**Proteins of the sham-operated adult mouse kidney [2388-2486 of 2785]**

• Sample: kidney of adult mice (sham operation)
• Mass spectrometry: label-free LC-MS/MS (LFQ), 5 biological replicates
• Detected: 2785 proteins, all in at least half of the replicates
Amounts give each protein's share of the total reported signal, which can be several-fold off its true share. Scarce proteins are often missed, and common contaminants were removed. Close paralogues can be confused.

{"rank": 2388, "symbol": "Itm2b", "accession": "O89051", "protein": "Integral membrane protein 2B", "amount (ppm)": 5.3, "seen in": "4/5"}
{"rank": 2389, "symbol": "Usp4", "accession": "P35123", "protein": "Ubiquitin carboxyl-terminal hydrolase 4", "amount (ppm)": 5.3, "seen in": "5/5"}
{"rank": 2390, "symbol": "Psme3", "accession": "P61290", "protein": "Proteasome activator complex subunit 3", "amount (ppm)": 5.3, "seen in": "4/5"}
{"rank": 2391, "symbol": "Arhgap24", "accession": "Q8C4V1", "protein": "Rho GTPase-activating protein 24", "amount (ppm)": 5.3, "seen in": "4/5"}
{"rank": 2392, "symbol": "Smu1", "accession": "Q3UKJ7", "protein": "WD40 repeat-containing protein SMU1", "amount (ppm)": 5.2, "seen in": "5/5"}
{"rank": 2393, "symbol": "Gfer", "accession": "P56213", "protein": "FAD-linked sulfhydryl oxidase ALR", "amount (ppm)": 5.2, "seen in": "5/5"}
{"rank": 2394, "symbol": "Wdr13", "accession": "Q91V09", "protein": "WD repeat-containing protein 13", "amount (ppm)": 5.2, "seen in": "3/5"}
{"rank": 2395, "symbol": "Fam98a", "accession": "Q3TJZ6", "protein": "Protein FAM98A", "amount (ppm)": 5.2, "seen in": "5/5"}
{"rank": 2396, "symbol": "Mrps27", "accession": "Q8BK72", "protein": "Small ribosomal subunit protein mS27", "amount (ppm)": 5.2, "seen in": "5/5"}
{"rank": 2397, "symbol": "Exoc5", "accession": "Q3TPX4", "protein": "Exocyst complex component 5", "amount (ppm)": 5.2, "seen in": "4/5"}
{"rank": 2398, "symbol": "Sec63", "accession": "Q8VHE0", "protein": "Translocation protein SEC63 homolog", "amount (ppm)": 5.2, "seen in": "4/5"}
{"rank": 2399, "symbol": "Igf2r", "accession": "Q07113", "protein": "Cation-independent mannose-6-phosphate receptor", "amount (ppm)": 5.1, "seen in": "5/5"}
{"rank": 2400, "symbol": "Gtpbp1", "accession": "O08582", "protein": "GTP-binding protein 1", "amount (ppm)": 5.1, "seen in": "4/5"}
{"rank": 2401, "symbol": "Yif1b", "accession": "Q9CX30", "protein": "Protein YIF1B", "amount (ppm)": 5.1, "seen in": "5/5"}
{"rank": 2402, "symbol": "Enpp3", "accession": "Q6DYE8", "protein": "Ectonucleotide pyrophosphatase/phosphodiesterase family member 3", "amount (ppm)": 5.1, "seen in": "4/5"}
{"rank": 2403, "symbol": "Vps25", "accession": "Q9CQ80", "protein": "Vacuolar protein-sorting-associated protein 25", "amount (ppm)": 5.1, "seen in": "4/5"}
{"rank": 2404, "symbol": "Pgm2", "accession": "Q7TSV4", "protein": "Phosphopentomutase", "amount (ppm)": 5.1, "seen in": "4/5"}
{"rank": 2405, "symbol": "Copz1", "accession": "P61924", "protein": "Coatomer subunit zeta-1", "amount (ppm)": 5.1, "seen in": "5/5"}
{"rank": 2406, "symbol": "Ppp1cc", "accession": "P63087", "protein": "Serine/threonine-protein phosphatase PP1-gamma catalytic subunit", "amount (ppm)": 5.1, "seen in": "4/5"}
{"rank": 2407, "symbol": "Dnajb4", "accession": "Q9D832", "protein": "DnaJ homolog subfamily B member 4", "amount (ppm)": 5.1, "seen in": "4/5"}
{"rank": 2408, "symbol": "Csnk2a2", "accession": "O54833", "protein": "Casein kinase II subunit alpha'", "amount (ppm)": 5.1, "seen in": "4/5"}
{"rank": 2409, "symbol": "Babam2", "accession": "Q8K3W0", "protein": "BRISC and BRCA1-A complex member 2", "amount (ppm)": 5.1, "seen in": "5/5"}
{"rank": 2410, "symbol": "Guk1", "accession": "Q64520", "protein": "Guanylate kinase", "amount (ppm)": 5.1, "seen in": "5/5"}
{"rank": 2411, "symbol": "Mrpl10", "accession": "Q3TBW2", "protein": "Large ribosomal subunit protein uL10m", "amount (ppm)": 5, "seen in": "5/5"}
{"rank": 2412, "symbol": "Washc5", "accession": "Q8C2E7", "protein": "WASH complex subunit 5", "amount (ppm)": 5, "seen in": "4/5"}
{"rank": 2413, "symbol": "Atp13a1", "accession": "Q9EPE9", "protein": "Endoplasmic reticulum transmembrane helix translocase", "amount (ppm)": 5, "seen in": "5/5"}
{"rank": 2414, "symbol": "Iyd", "accession": "Q9DCX8", "protein": "Iodotyrosine deiodinase 1", "amount (ppm)": 5, "seen in": "5/5"}
{"rank": 2415, "symbol": "Ncstn", "accession": "P57716", "protein": "Nicastrin", "amount (ppm)": 5, "seen in": "4/5"}
{"rank": 2416, "symbol": "Fkbp9", "accession": "Q9Z247", "protein": "Peptidyl-prolyl cis-trans isomerase FKBP9", "amount (ppm)": 5, "seen in": "4/5"}
{"rank": 2417, "symbol": "Prmt1", "accession": "Q9JIF0", "protein": "Protein arginine N-methyltransferase 1", "amount (ppm)": 5, "seen in": "5/5"}
{"rank": 2418, "symbol": "Ptbp3", "accession": "Q8BHD7", "protein": "Polypyrimidine tract-binding protein 3", "amount (ppm)": 5, "seen in": "5/5"}
{"rank": 2419, "symbol": "Erap1", "accession": "Q9EQH2", "protein": "Endoplasmic reticulum aminopeptidase 1", "amount (ppm)": 5, "seen in": "5/5"}
{"rank": 2420, "symbol": "Macf1", "accession": "Q9QXZ0", "protein": "Microtubule-actin cross-linking factor 1, isoforms 1/2/3/4", "amount (ppm)": 5, "seen in": "4/5"}
{"rank": 2421, "symbol": "Abhd3", "accession": "Q91ZH7", "protein": "Phospholipase ABHD3", "amount (ppm)": 4.9, "seen in": "5/5"}
{"rank": 2422, "symbol": "Cars1", "accession": "Q9ER72", "protein": "Cysteine--tRNA ligase, cytoplasmic", "amount (ppm)": 4.9, "seen in": "4/5"}
{"rank": 2423, "symbol": "Slc2a1", "accession": "P17809", "protein": "Solute carrier family 2, facilitated glucose transporter member 1", "amount (ppm)": 4.9, "seen in": "4/5"}
{"rank": 2424, "symbol": "Sap18", "accession": "O55128", "protein": "Histone deacetylase complex subunit SAP18", "amount (ppm)": 4.9, "seen in": "3/5"}
{"rank": 2425, "symbol": "Hpn", "accession": "O35453", "protein": "Serine protease hepsin", "amount (ppm)": 4.9, "seen in": "5/5"}
{"rank": 2426, "symbol": "Ndrg3", "accession": "Q9QYF9", "protein": "Protein NDRG3", "amount (ppm)": 4.9, "seen in": "4/5"}
{"rank": 2427, "symbol": "Slc16a7", "accession": "O70451", "protein": "Monocarboxylate transporter 2", "amount (ppm)": 4.9, "seen in": "4/5"}
{"rank": 2428, "symbol": "Thrap3", "accession": "Q569Z6", "protein": "Thyroid hormone receptor-associated protein 3", "amount (ppm)": 4.8, "seen in": "3/5"}
{"rank": 2429, "symbol": "Rraga/Rragb", "accession": "Q80X95", "protein": "Ras-related GTP-binding protein A", "amount (ppm)": 4.8, "seen in": "3/5"}
{"rank": 2430, "symbol": "Cyp27a1", "accession": "Q9DBG1", "protein": "Sterol 26-hydroxylase, mitochondrial", "amount (ppm)": 4.8, "seen in": "3/5"}
{"rank": 2431, "symbol": "Odr4", "accession": "Q4PJX1", "protein": "Protein odr-4 homolog", "amount (ppm)": 4.8, "seen in": "4/5"}
{"rank": 2432, "symbol": "Ppm1a", "accession": "P49443", "protein": "Protein phosphatase 1A", "amount (ppm)": 4.8, "seen in": "4/5"}
{"rank": 2433, "symbol": "Arhgap17", "accession": "Q3UIA2", "protein": "Rho GTPase-activating protein 17", "amount (ppm)": 4.8, "seen in": "4/5"}
{"rank": 2434, "symbol": "Atp6v0a1", "accession": "Q9Z1G4", "protein": "V-type proton ATPase 116 kDa subunit a 1", "amount (ppm)": 4.8, "seen in": "5/5"}
{"rank": 2435, "symbol": "Scyl2", "accession": "Q8CFE4", "protein": "SCY1-like protein 2", "amount (ppm)": 4.8, "seen in": "5/5"}
{"rank": 2436, "symbol": "Ddx39a", "accession": "Q8VDW0", "protein": "ATP-dependent RNA helicase DDX39A", "amount (ppm)": 4.8, "seen in": "3/5"}
{"rank": 2437, "symbol": "Mtif2", "accession": "Q91YJ5", "protein": "Translation initiation factor IF-2, mitochondrial", "amount (ppm)": 4.8, "seen in": "4/5"}
{"rank": 2438, "symbol": "Atp2b4", "accession": "Q6Q477", "protein": "Plasma membrane calcium-transporting ATPase 4", "amount (ppm)": 4.8, "seen in": "5/5"}
{"rank": 2439, "symbol": "Cpsf6", "accession": "Q6NVF9", "protein": "Cleavage and polyadenylation specificity factor subunit 6", "amount (ppm)": 4.7, "seen in": "3/5"}
{"rank": 2440, "symbol": "Eif4g3", "accession": "Q80XI3", "protein": "Eukaryotic translation initiation factor 4 gamma 3", "amount (ppm)": 4.7, "seen in": "5/5"}
{"rank": 2441, "symbol": "Fubp3", "accession": "A2AJ72", "protein": "Far upstream element (FUSE) binding protein 3", "amount (ppm)": 4.7, "seen in": "4/5"}
{"rank": 2442, "symbol": "Psmd10", "accession": "Q9Z2X2", "protein": "26S proteasome non-ATPase regulatory subunit 10", "amount (ppm)": 4.7, "seen in": "4/5"}
{"rank": 2443, "symbol": "Kidins220", "accession": "A0A1Y7VMH7", "protein": "Kinase D-interacting substrate of 220 kDa", "amount (ppm)": 4.7, "seen in": "5/5"}
{"rank": 2444, "symbol": "Rbm3", "accession": "O89086", "protein": "RNA-binding protein 3", "amount (ppm)": 4.7, "seen in": "5/5"}
{"rank": 2445, "symbol": "Slc25a35", "accession": "Q5SWT3", "protein": "Solute carrier family 25 member 35", "amount (ppm)": 4.7, "seen in": "4/5"}
{"rank": 2446, "symbol": "Slc30a9", "accession": "Q5IRJ6", "protein": "Proton-coupled zinc antiporter SLC30A9, mitochondrial", "amount (ppm)": 4.7, "seen in": "4/5"}
{"rank": 2447, "symbol": "Exoc4", "accession": "O35382", "protein": "Exocyst complex component 4", "amount (ppm)": 4.7, "seen in": "5/5"}
{"rank": 2448, "symbol": "Araf", "accession": "P04627", "protein": "Serine/threonine-protein kinase A-Raf", "amount (ppm)": 4.7, "seen in": "5/5"}
{"rank": 2449, "symbol": "Ube2i", "accession": "P63280", "protein": "SUMO-conjugating enzyme UBC9", "amount (ppm)": 4.7, "seen in": "5/5"}
{"rank": 2450, "symbol": "Asph", "accession": "Q8BSY0", "protein": "Aspartyl/asparaginyl beta-hydroxylase", "amount (ppm)": 4.7, "seen in": "5/5"}
{"rank": 2451, "symbol": "Dcps", "accession": "Q9DAR7", "protein": "m7GpppX diphosphatase", "amount (ppm)": 4.7, "seen in": "5/5"}
{"rank": 2452, "symbol": "Mrps17", "accession": "Q9CQE3", "protein": "Small ribosomal subunit protein uS17m", "amount (ppm)": 4.6, "seen in": "4/5"}
{"rank": 2453, "symbol": "Tmem82", "accession": "Q8R115", "protein": "Transmembrane protein 82", "amount (ppm)": 4.6, "seen in": "3/5"}
{"rank": 2454, "symbol": "Timm23", "accession": "Q9WTQ8", "protein": "Mitochondrial import inner membrane translocase subunit Tim23", "amount (ppm)": 4.6, "seen in": "3/5"}
{"rank": 2455, "symbol": "Sptb", "accession": "P15508", "protein": "Spectrin beta chain, erythrocytic", "amount (ppm)": 4.6, "seen in": "5/5"}
{"rank": 2456, "symbol": "Tmem214", "accession": "Q8BM55", "protein": "Transmembrane protein 214", "amount (ppm)": 4.6, "seen in": "4/5"}
{"rank": 2457, "symbol": "Itih3", "accession": "Q61704", "protein": "Inter-alpha-trypsin inhibitor heavy chain H3", "amount (ppm)": 4.6, "seen in": "4/5"}
{"rank": 2458, "symbol": "Vnn1", "accession": "Q9Z0K8", "protein": "Pantetheinase", "amount (ppm)": 4.6, "seen in": "3/5"}
{"rank": 2459, "symbol": "Adi1", "accession": "Q99JT9", "protein": "Acireductone dioxygenase", "amount (ppm)": 4.6, "seen in": "5/5"}
{"rank": 2460, "symbol": "Mrps18b", "accession": "Q99N84", "protein": "Small ribosomal subunit protein mS40", "amount (ppm)": 4.6, "seen in": "4/5"}
{"rank": 2461, "symbol": "Psat1", "accession": "Q99K85", "protein": "Phosphoserine aminotransferase", "amount (ppm)": 4.6, "seen in": "5/5"}
{"rank": 2462, "symbol": "Sf3b5", "accession": "Q923D4", "protein": "Splicing factor 3B subunit 5", "amount (ppm)": 4.5, "seen in": "4/5"}
{"rank": 2463, "symbol": "Trappc12", "accession": "Q8K2L8", "protein": "Trafficking protein particle complex subunit 12", "amount (ppm)": 4.5, "seen in": "4/5"}
{"rank": 2464, "symbol": "Rbp4", "accession": "Q00724", "protein": "Retinol-binding protein 4", "amount (ppm)": 4.5, "seen in": "5/5"}
{"rank": 2465, "symbol": "Calml4", "accession": "Q91WQ9", "protein": "Calmodulin-like protein 4", "amount (ppm)": 4.5, "seen in": "5/5"}
{"rank": 2466, "symbol": "Yme1l1", "accession": "O88967", "protein": "ATP-dependent zinc metalloprotease YME1L1", "amount (ppm)": 4.5, "seen in": "5/5"}
{"rank": 2467, "symbol": "Dpm1", "accession": "O70152", "protein": "Dolichol-phosphate mannosyltransferase subunit 1", "amount (ppm)": 4.5, "seen in": "4/5"}
{"rank": 2468, "symbol": "Mfsd1", "accession": "Q9DC37", "protein": "Lysosomal dipeptide transporter MFSD1", "amount (ppm)": 4.5, "seen in": "4/5"}
{"rank": 2469, "symbol": "Pfdn6", "accession": "Q03958", "protein": "Prefoldin subunit 6", "amount (ppm)": 4.5, "seen in": "5/5"}
{"rank": 2470, "symbol": "Map2k1", "accession": "P31938", "protein": "Dual specificity mitogen-activated protein kinase kinase 1", "amount (ppm)": 4.5, "seen in": "5/5"}
{"rank": 2471, "symbol": "Lancl1", "accession": "O89112", "protein": "Glutathione S-transferase LANCL1", "amount (ppm)": 4.4, "seen in": "3/5"}
{"rank": 2472, "symbol": "Tmem120a", "accession": "Q8C1E7", "protein": "Transmembrane protein 120A", "amount (ppm)": 4.4, "seen in": "4/5"}
{"rank": 2473, "symbol": "Hdgfl3", "accession": "Q9JMG7", "protein": "Hepatoma-derived growth factor-related protein 3", "amount (ppm)": 4.3, "seen in": "5/5"}
{"rank": 2474, "symbol": "Fbxo22", "accession": "Q78JE5", "protein": "F-box only protein 22", "amount (ppm)": 4.3, "seen in": "4/5"}
{"rank": 2475, "symbol": "Cmc1", "accession": "Q9CPZ8", "protein": "COX assembly mitochondrial protein homolog", "amount (ppm)": 4.3, "seen in": "4/5"}
{"rank": 2476, "symbol": "Aip", "accession": "O08915", "protein": "AH receptor-interacting protein", "amount (ppm)": 4.3, "seen in": "4/5"}
{"rank": 2477, "symbol": "Lamtor3", "accession": "O88653", "protein": "Ragulator complex protein LAMTOR3", "amount (ppm)": 4.3, "seen in": "5/5"}
{"rank": 2478, "symbol": "Ccdc93", "accession": "Q7TQK5", "protein": "Coiled-coil domain-containing protein 93", "amount (ppm)": 4.3, "seen in": "3/5"}
{"rank": 2479, "symbol": "Mrpl53", "accession": "Q9D1H8", "protein": "Large ribosomal subunit protein mL53", "amount (ppm)": 4.3, "seen in": "5/5"}
{"rank": 2480, "symbol": "Tbl2", "accession": "Q9R099", "protein": "Transducin beta-like protein 2", "amount (ppm)": 4.3, "seen in": "4/5"}
{"rank": 2481, "symbol": "Hscb", "accession": "Q8K3A0", "protein": "Iron-sulfur cluster co-chaperone protein HscB", "amount (ppm)": 4.3, "seen in": "3/5"}
{"rank": 2482, "symbol": "Mrps35", "accession": "Q8BJZ4", "protein": "Small ribosomal subunit protein mS35", "amount (ppm)": 4.2, "seen in": "5/5"}
{"rank": 2483, "symbol": "Usp15", "accession": "Q8R5H1", "protein": "Ubiquitin carboxyl-terminal hydrolase 15", "amount (ppm)": 4.2, "seen in": "5/5"}
{"rank": 2484, "symbol": "Atp11c", "accession": "Q9QZW0", "protein": "Phospholipid-transporting ATPase 11C", "amount (ppm)": 4.2, "seen in": "4/5"}
{"rank": 2485, "symbol": "Fcho2", "accession": "Q3UQN2", "protein": "F-BAR domain only protein 2", "amount (ppm)": 4.2, "seen in": "3/5"}
{"rank": 2486, "symbol": "Ptpn11", "accession": "P35235", "protein": "Tyrosine-protein phosphatase non-receptor type 11", "amount (ppm)": 4.2, "seen in": "4/5"}